**tatB Sec-independent protein translocase protein TatB, Pseudomonas aeruginosa**

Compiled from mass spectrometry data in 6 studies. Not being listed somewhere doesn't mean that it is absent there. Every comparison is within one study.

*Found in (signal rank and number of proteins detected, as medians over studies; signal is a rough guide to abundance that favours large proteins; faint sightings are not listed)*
• cultured cells (Pseudomonas aeruginosa with Pseudomonas phage WCHPA-P1) | rank 1400 of 3400 (1 study)
• cultured cells | rank 2300 of 4300 (2 studies, 1800 to 2900)

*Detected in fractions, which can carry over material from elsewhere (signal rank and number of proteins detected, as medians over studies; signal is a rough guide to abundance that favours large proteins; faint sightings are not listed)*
• cultured cells, membranes | rank 1000 of 3600 (1 study)

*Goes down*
• oxaborole-resistant mutant 11 vs wild type [Pseudomonas aeruginosa cultured in LB medium to early stationary phase]: 2.1-fold (n=4)
• 24 h carbon starvation (after nitrogen starvation) vs 48 h nitrogen starvation [Pseudomonas aeruginosa UCBPP-PA14 cells in MOPS minimal medium]: 2.5-fold (n=4)
• nutrient-replete growth vs 48 h nitrogen starvation [Pseudomonas aeruginosa UCBPP-PA14 cells in MOPS minimal medium]: 2.9-fold (n=4)
• 6 h vs 1 h of growth [Pseudomonas aeruginosa PA14 liquid cultures]: 4.8-fold (n=4)
• 10 h vs 1 h of growth [Pseudomonas aeruginosa PA14 liquid cultures]: 8.7-fold (n=4)